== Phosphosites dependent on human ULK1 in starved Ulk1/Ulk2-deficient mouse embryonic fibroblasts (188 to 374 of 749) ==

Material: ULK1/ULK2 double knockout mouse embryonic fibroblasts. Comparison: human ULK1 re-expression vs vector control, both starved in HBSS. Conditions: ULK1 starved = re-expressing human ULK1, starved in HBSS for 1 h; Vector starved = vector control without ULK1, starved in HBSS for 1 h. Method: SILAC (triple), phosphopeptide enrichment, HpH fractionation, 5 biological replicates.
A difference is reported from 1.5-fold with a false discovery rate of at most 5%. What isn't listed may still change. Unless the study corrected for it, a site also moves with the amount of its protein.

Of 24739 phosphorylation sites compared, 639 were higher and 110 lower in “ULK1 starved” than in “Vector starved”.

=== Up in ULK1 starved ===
- Slc7a2 S28 Cationic amino acid transporter 2 [P18581]	13x, 5/5 agree
- Akap12 S221 A-kinase anchor protein 12 [Q9WTQ5]	13x, 4/4 agree
- Tmem181a S428 Transmembrane protein 181A [Q3U3W2]	13x, 5/5 agree
- Epb41l2 S152 Band 4.1-like protein 2 [O70318]	13x, 5/5 agree
- Tmem109 S239 Voltage-gated monoatomic cation channel TMEM109 [Q3UBX0]	13x, 5/5 agree
- Nup160 S915 Nuclear pore complex protein Nup160 [Q9Z0W3]	13x, 5/5 agree
- Myh9 S840 Myosin-9 [Q8VDD5]	13x, 4/4 agree
- Ccdc88a S460 Girdin [Q5SNZ0]	13x, 5/5 agree
- Aph1a S257 Gamma-secretase subunit APH-1A [Q8BVF7]	12x, 4/4 agree
- Jagn1 S15 Protein jagunal homolog 1 [Q5XKN4]	12x, 5/5 agree
- Rtn4 S649 Reticulon-4 [Q99P72]	12x, 4/4 agree
- Nup93 S66 Nuclear pore complex protein Nup93 [Q8BJ71]	12x, 5/5 agree
- Slc9a1 S595 Sodium/hydrogen exchanger 1 [Q61165]	12x, 3/3 agree
- Larp1 S1062 La-related protein 1 [Q6ZQ58]	12x, 4/4 agree
- Sike1 S74 Suppressor of IKBKE 1 [Q9CPR7]	12x, 4/4 agree
- Vapa S190 Vesicle-associated membrane protein-associated protein A [Q9WV55]	12x, 5/5 agree
- Mospd2 S463 Motile sperm domain-containing protein 2 [Q9CWP6]	12x, 4/4 agree
- Ranbp2 S1818 E3 SUMO-protein ligase RanBP2 [Q9ERU9]	12x, 4/4 agree
- Prkaa1 S524 5'-AMP-activated protein kinase catalytic subunit alpha-1 [Q5EG47]	12x, 5/5 agree
- Ints4 S346 Integrator complex subunit 4 [Q8CIM8]	12x, 5/5 agree
- Ppfibp1 S434 Liprin-beta-1 [Q8C8U0]	12x, 3/3 agree
- Tmem87a S491 Transmembrane protein 87A [Q8BXN9]	12x, 5/5 agree
- Micall2 S553 MICAL-like protein 2 [Q3TN34]	11x, 5/5 agree
- Vcl S816 Vinculin [Q64727]	11x, 5/5 agree
- Scyl2 S632 SCY1-like protein 2 [Q8CFE4]	11x, 4/4 agree
- Vapa T215 Vesicle-associated membrane protein-associated protein A [Q9WV55]	11x, 5/5 agree
- Emc7 S202 Endoplasmic reticulum membrane protein complex subunit 7 [Q9EP72]	11x, 4/4 agree
- Armc1 S4 Armadillo repeat-containing protein 1 [Q9D7A8]	11x, 4/4 agree
- Skic2 S212 Superkiller complex protein 2 [Q6NZR5]	11x, 5/5 agree
- Tor1aip2 S15 Torsin-1A-interacting protein 2 [Q8BYU6]	11x, 5/5 agree
- Eif5a S46 Eukaryotic translation initiation factor 5A-1 [P63242]	11x, 5/5 agree
- Washc1 S218 WASH complex subunit 1 [Q8VDD8]	11x, 4/4 agree
- Usp19 S237 Ubiquitin carboxyl-terminal hydrolase 19 [Q3UJD6]	11x, 4/4 agree
- Ddx19a S67 ATP-dependent RNA helicase DDX19A [Q61655]	11x, 4/4 agree
- Gdi2 S427 Rab GDP dissociation inhibitor beta [Q61598]	11x, 5/5 agree
- Arfgap1 S368 ADP-ribosylation factor GTPase-activating protein 1 [Q9EPJ9]	11x, 5/5 agree
- Ifih1 S212 Interferon-induced helicase C domain-containing protein 1 [Q8R5F7]	11x, 5/5 agree
- Tnks1bp1 S1223 182 kDa tankyrase-1-binding protein [P58871]	11x, 4/4 agree
- Lima1 S505 LIM domain and actin-binding protein 1 [Q9ERG0]	11x, 5/5 agree
- Plekha8 S210 Pleckstrin homology domain-containing family A member 8 [Q80W71]	11x, 5/5 agree
- Skic2 S210 Superkiller complex protein 2 [Q6NZR5]	11x, 5/5 agree
- Rb1cc1 S257 RB1-inducible coiled-coil protein 1 [Q9ESK9]	11x, 5/5 agree
- Il6st S799 Interleukin-6 receptor subunit beta [Q00560]	11x, 5/5 agree
- Gm20425 S916 Signal recognition particle receptor subunit beta [E9Q035]	11x, 5/5 agree
- Tmem41a S250 Transmembrane protein 41A [Q9D8U2]	11x, 5/5 agree
- Iqsec1 S260 IQ motif and SEC7 domain-containing protein 1 [Q8R0S2]	11x, 5/5 agree
- Plekhm2 S238 Pleckstrin homology domain-containing family M member 2 [Q80TQ5]	11x, 4/4 agree
- Copg1 S25 Coatomer subunit gamma-1 [Q9QZE5]	11x, 4/4 agree
- Yipf4 S44 Protein YIPF4 [Q8C407]	11x, 5/5 agree
- Vps8 S26 Vacuolar protein sorting-associated protein 8 homolog [Q0P5W1]	11x, 5/5 agree
- Sec22b S174 Vesicle-trafficking protein SEC22b [O08547]	10x, 4/4 agree
- Rab3b S190 Ras-related protein Rab-3B [Q9CZT8]	10x, 5/5 agree
- Lmna S546 Prelamin-A/C [P48678]	10x, 5/5 agree
- Mprip S661 Myosin phosphatase Rho-interacting protein [P97434]	10x, 5/5 agree
- Palm S229 Paralemmin-1 [Q9Z0P4]	10x, 4/4 agree
- Zw10 S12 Centromere/kinetochore protein zw10 homolog [O54692]	10x, 5/5 agree
- Syne3 S897 Nesprin-3 [Q4FZC9]	10x, 5/5 agree
- Rock2 S930 Rho-associated protein kinase 2 [P70336]	10x, 5/5 agree
- Rrm1 S780 Ribonucleoside-diphosphate reductase large subunit [P07742]	10x, 5/5 agree
- Mtdh S293 Protein LYRIC [Q80WJ7]	10x, 3/3 agree
- Nbas S1031 Neuroblastoma amplified sequence [E9Q411]	10x, 4/4 agree
- Mtdh S493 Protein LYRIC [Q80WJ7]	10x, 5/5 agree
- Pggt1b S12 Geranylgeranyl transferase type-1 subunit beta [Q8BUY9]	10x, 5/5 agree
- Fto S226 Alpha-ketoglutarate-dependent dioxygenase FTO [Q8BGW1]	9.9x, 5/5 agree
- Tvp23b S188 Golgi apparatus membrane protein TVP23 homolog B [Q9D8T4]	9.9x, 5/5 agree
- Sun1 S139 SUN domain-containing protein 1 [Q9D666]	9.9x, 5/5 agree
- Chmp7 S432 Charged multivesicular body protein 7 [Q8R1T1]	9.9x, 5/5 agree
- Dnajc3 S274 DnaJ homolog subfamily C member 3 [Q91YW3]	9.8x, 5/5 agree
- Eif6 S239 Eukaryotic translation initiation factor 6 [O55135]	9.6x, 5/5 agree
- Arl8a S150 ADP-ribosylation factor-like protein 8A [Q8VEH3]	9.6x, 5/5 agree
- Lmnb2 S526 Lamin-B2 [P21619]	9.6x, 5/5 agree
- Mapk7 S710 Mitogen-activated protein kinase 7 [Q9WVS8]	9.6x, 5/5 agree
- Myof S1023 Myoferlin [Q69ZN7]	9.5x, 5/5 agree
- Basp1 S54 Brain acid soluble protein 1 [Q91XV3]	9.5x, 5/5 agree
- Nup155 S1238 Nuclear pore complex protein Nup155 [Q99P88]	9.5x, 5/5 agree
- Nes S644 Nestin [Q6P5H2]	9.5x, 4/4 agree
- Lnpk S316 Endoplasmic reticulum junction formation protein lunapark [Q7TQ95]	9.4x, 5/5 agree
- Akap1 S259 A-kinase anchor protein 1, mitochondrial [O08715]	9.4x, 5/5 agree
- Copb1 S530 Coatomer subunit beta [Q9JIF7]	9.4x, 4/4 agree
- Vapb S156 Vesicle-associated membrane protein-associated protein B [Q9QY76]	9.3x, 5/5 agree
- Akap11 S819 A kinase anchor protein 11 [E9Q777]	9.2x, 4/4 agree
- Golga4 S595 Golgin subfamily A member 4 [Q91VW5]	9.2x, 5/5 agree
- Ubr4 S2741 E3 ubiquitin-protein ligase UBR4 [A2AN08]	9.1x, 5/5 agree
- Ppfibp1 S349 Liprin-beta-1 [Q8C8U0]	9.1x, 4/4 agree
- Fas S258 Tumor necrosis factor receptor superfamily member 6 [P25446]	9.1x, 4/4 agree
- Mtdh S522 Protein LYRIC [Q80WJ7]	9.1x, 5/5 agree
- Slc35e1 S351 Solute carrier family 35 member E1 [Q8CD26]	9.1x, 5/5 agree
- Eef1d S64 Elongation factor 1-delta [P57776]	9.1x, 5/5 agree
- Qdpr S56 Dihydropteridine reductase [Q8BVI4]	9.1x, 5/5 agree
- Pdha1 S327 Pyruvate dehydrogenase E1 component subunit alpha, somatic form, mitochondrial [P35486]	9x, 4/4 agree
- Pola2 S205 DNA polymerase alpha subunit B [P33611]	9x, 5/5 agree
- Septin11 S19 Septin-11 [Q8C1B7]	9x, 5/5 agree
- Tacc1 S78 Transforming acidic coiled-coil-containing protein 1 [Q6Y685]	9x, 5/5 agree
- Srp72 S509 Signal recognition particle subunit SRP72 [F8VQC1]	8.9x, 5/5 agree
- Fam114a1 S362 Protein Noxp20 [Q9D281]	8.9x, 4/4 agree
- Tacc1 S81 Transforming acidic coiled-coil-containing protein 1 [Q6Y685]	8.9x, 5/5 agree
- Ptpn1 S295 Tyrosine-protein phosphatase non-receptor type 1 [P35821]	8.8x, 5/5 agree
- Baiap2 S337 BAR/IMD domain-containing adapter protein 2 [Q8BKX1]	8.8x, 5/5 agree
- Wdfy3 S984 WD repeat and FYVE domain-containing protein 3 [Q6VNB8]	8.8x, 5/5 agree
- Emd S142 Emerin [O08579]	8.7x, 5/5 agree
- Eif6 S235 Eukaryotic translation initiation factor 6 [O55135]	8.7x, 5/5 agree
- Yme1l1 S646 ATP-dependent zinc metalloprotease YME1L1 [O88967]	8.7x, 5/5 agree
- Lmnb1 S285 Lamin-B1 [P14733]	8.7x, 5/5 agree
- Nes S1227 Nestin [Q6P5H2]	8.6x, 5/5 agree
- Tmcc1 S475 Transmembrane and coiled-coil domains protein 1 [Q69ZZ6]	8.6x, 5/5 agree
- Cr1l S464 Complement component receptor 1-like protein [Q64735]	8.6x, 5/5 agree
- Ahnak S1535 AHNAK nucleoprotein [E9Q616]	8.6x, 5/5 agree
- Eif2b2 S103 Translation initiation factor eIF2B subunit beta [Q99LD9]	8.6x, 4/4 agree
- Epb41l3 S767 Band 4.1-like protein 3 [Q9WV92]	8.5x, 4/4 agree
- Rer1 S10 Protein RER1 [Q9CQU3]	8.5x, 5/5 agree
- Cavin1 S48 Caveolae-associated protein 1 [O54724]	8.4x, 5/5 agree
- Arfgap1 S347 ADP-ribosylation factor GTPase-activating protein 1 [Q9EPJ9]	8.4x, 5/5 agree
- Itprid2 S409 Protein ITPRID2 [Q922B9]	8.4x, 4/4 agree
- Atp6v0a2 S686 V-type proton ATPase 116 kDa subunit a 2 [P15920]	8.3x, 4/4 agree
- Pcnx3 S156 Pecanex-like protein 3 [Q8VI59]	8.3x, 5/5 agree
- Ube4b S103 Ubiquitin conjugation factor E4 B [Q9ES00]	8.3x, 5/5 agree
- Spns1 S503 Protein spinster homolog 1 [Q8R0G7]	8.2x, 5/5 agree
- Usp47 T877 Ubiquitin carboxyl-terminal hydrolase 47 [Q8BY87]	8.2x, 5/5 agree
- Golgb1 S164 Golgin B1 [E9PVZ8]	8.2x, 5/5 agree
- Tmx3 S418 Protein disulfide-isomerase TMX3 [Q8BXZ1]	8.2x, 5/5 agree
- Rrbp1 S814 Ribosome-binding protein 1 [Q99PL5]	8.1x, 4/4 agree
- Flna S2343 Filamin-A [Q8BTM8]	8.1x, 5/5 agree
- Pigw S425 Glucosaminyl-phosphatidylinositol-acyltransferase PIGW [Q8C398]	8.1x, 4/4 agree
- Slc15a4 S281 Solute carrier family 15 member 4 [Q91W98]	8x, 5/5 agree
- Rtn4 S905 Reticulon-4 [Q99P72]	8x, 4/4 agree
- Cux1 S284 Homeobox protein cut-like 1 [P53564]	8x, 5/5 agree
- Faf2 S28 FAS-associated factor 2 [Q3TDN2]	7.9x, 4/4 agree
- Tbc1d22a S142 TBC1 domain family member 22A [Q8R5A6]	7.9x, 5/5 agree
- Srebf2 S404 Sterol regulatory element-binding protein 2 [Q3U1N2]	7.9x, 4/4 agree
- Stx12 S218 Syntaxin-12 [Q9ER00]	7.8x, 5/5 agree
- Syne1 S8386 Nesprin-1 [Q6ZWR6]	7.8x, 5/5 agree
- Lsg1 S93 Large subunit GTPase 1 homolog [Q3UM18]	7.7x, 5/5 agree
- Phldb1 S192 Pleckstrin homology-like domain family B member 1 [Q6PDH0]	7.6x, 5/5 agree
- Appl1 S689 DCC-interacting protein 13-alpha [Q8K3H0]	7.6x, 4/4 agree
- Sqstm1 S178 Sequestosome-1 [Q64337]	7.6x, 3/3 agree
- Rtn4 S961 Reticulon-4 [Q99P72]	7.5x, 5/5 agree
- Plekho2 S274 Pleckstrin homology domain-containing family O member 2 [Q8K124]	7.4x, 5/5 agree
- Ociad1 S116 OCIA domain-containing protein 1 [Q9CRD0]	7.4x, 4/4 agree
- Mia3 S1414 Transport and Golgi organization protein 1 homolog [Q8BI84]	7.4x, 5/5 agree
- Lbr S166 Delta(14)-sterol reductase LBR [Q3U9G9]	7.4x, 5/5 agree
- Slc5a6 S607 Sodium-dependent multivitamin transporter [Q5U4D8]	7.4x, 4/4 agree
- Pxn S137 Paxillin [Q8VI36]	7.4x, 5/5 agree
- Syne1 S5952 Nesprin-1 [Q6ZWR6]	7.4x, 5/5 agree
- Phgdh S287 D-3-phosphoglycerate dehydrogenase [Q61753]	7.3x, 5/5 agree
- Lmna S533 Prelamin-A/C [P48678]	7.2x, 5/5 agree
- Scamp1 S112 Secretory carrier-associated membrane protein 1 [Q8K021]	7.2x, 4/4 agree
- Rab11fip5 S439 Rab11 family-interacting protein 5 [Q8R361]	7.2x, 5/5 agree
- Psmd2 S134 26S proteasome non-ATPase regulatory subunit 2 [Q8VDM4]	7.2x, 5/5 agree
- Flna S2083 Filamin-A [Q8BTM8]	7.2x, 5/5 agree
- Huwe1 S1694 E3 ubiquitin-protein ligase HUWE1 [Q7TMY8]	7.2x, 3/3 agree
- Acbd5 S173 Acyl-CoA-binding domain-containing protein 5 [Q5XG73]	7.2x, 5/5 agree
- Itpr3 S954 Inositol 1,4,5-trisphosphate-gated calcium channel ITPR3 [P70227]	7.1x, 5/5 agree
- Dnajc25 S292 DnaJ homolog subfamily C member 25 [A2ALW5]	7.1x, 5/5 agree
- Atg2a S761 Autophagy-related protein 2 homolog A [Q6P4T0]	7x, 5/5 agree
- Tmod3 S27 Tropomodulin-3 [Q9JHJ0]	7x, 3/3 agree
- Zc3hav1 S447 Zinc finger CCCH-type antiviral protein 1 [Q3UPF5]	7x, 5/5 agree
- Golgb1 S1557 Golgin B1 [E9PVZ8]	7x, 5/5 agree
- Oxr1 S334 Oxidation resistance protein 1 [Q4KMM3]	7x, 5/5 agree
- Bmpr2 S680 Bone morphogenetic protein receptor type-2 [O35607]	6.9x, 5/5 agree
- Sptbn1 S1447 Spectrin beta chain, non-erythrocytic 1 [Q62261]	6.9x, 3/3 agree
- Wdfy3 S1011 WD repeat and FYVE domain-containing protein 3 [Q6VNB8]	6.9x, 5/5 agree
- Rab18 S178 Ras-related protein Rab-18 [P35293]	6.9x, 5/5 agree
- Cct8 S269 T-complex protein 1 subunit theta [P42932]	6.9x, 5/5 agree
- Golga5 S581 Golgin subfamily A member 5 [Q9QYE6]	6.9x, 5/5 agree
- Copg1 S554 Coatomer subunit gamma-1 [Q9QZE5]	6.9x, 4/4 agree
- Ptrh2 S59 Peptidyl-tRNA hydrolase 2, mitochondrial [Q8R2Y8]	6.9x, 5/5 agree
- Panx1 S405 Pannexin-1 [Q9JIP4]	6.9x, 5/5 agree
- Sec23ip S740 SEC23-interacting protein [Q6NZC7]	6.8x, 3/3 agree
- Sun2 S92 SUN domain-containing protein 2 [Q8BJS4]	6.8x, 5/5 agree
- Rab3a S190 Ras-related protein Rab-3A [P63011]	6.8x, 5/5 agree

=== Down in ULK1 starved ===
- Etv6 T31 Transcription factor ETV6 [P97360]	1.7x, 5/5 agree
- Septin9 S330 Septin-9 [Q80UG5]	1.7x, 5/5 agree
- Lrrfip1 T525 Leucine-rich repeat flightless-interacting protein 1 [Q3UZ39]	1.7x, 5/5 agree
- Mycbp2 S4002 E3 ubiquitin-protein ligase MYCBP2 [Q7TPH6]	1.7x, 5/5 agree
- Gcfc2 S85 and/or T86 Intron Large complex component GCFC2 [Q8BKT3]	1.7x, 5/5 agree
- Foxp2 S590 Forkhead box protein P2 [P58463]	1.7x, 5/5 agree
- Tns3 S752 Tensin-3 [Q5SSZ5]	1.7x, 5/5 agree
- Lrrfip1 S501 Leucine-rich repeat flightless-interacting protein 1 [Q3UZ39]	1.7x, 5/5 agree
- Sntb2 S188 Beta-2-syntrophin [Q61235]	1.7x, 5/5 agree
- Cybc1 S168 Cytochrome b-245 chaperone 1 [Q3TYS2]	1.7x, 5/5 agree
- Cav1 S9 Caveolin-1 [P49817]	1.6x, 5/5 agree
- Ppp1r12a S870 Protein phosphatase 1 regulatory subunit 12A [Q9DBR7]	1.6x, 5/5 agree
- Lmo7 S813 LIM domain only 7 [E9PYF4]	1.6x, 5/5 agree
- Ccdc6 S45 Coiled-coil domain-containing protein 6 [D3YZP9]	1.6x, 5/5 agree
- Arhgap6 S850 Rho GTPase-activating protein 6 [O54834]	1.6x, 5/5 agree
- Gpalpp1 S28 GPALPP motifs-containing protein 1 [Q69ZC8]	1.5x, 5/5 agree
- Scyl3 S616 Protein-associating with the carboxyl-terminal domain of ezrin [Q9DBQ7]	1.5x, 5/5 agree